Lactococcus lactis 3-dehydroquinate synthase (aroB) [Q9CES8]

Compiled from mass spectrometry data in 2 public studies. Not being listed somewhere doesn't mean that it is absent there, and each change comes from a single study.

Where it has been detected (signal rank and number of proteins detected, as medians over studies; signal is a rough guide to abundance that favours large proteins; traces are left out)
cultured cells | rank 320 of 1000 (1 study)
cultured cells | rank 380 of 890 (1 study)

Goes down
Lactococcus lactis subsp. lactis biovar diacetylactis FM03 cells from lactose-limited chemostats; pH 8 vs pH 6: 1.6x (n=4)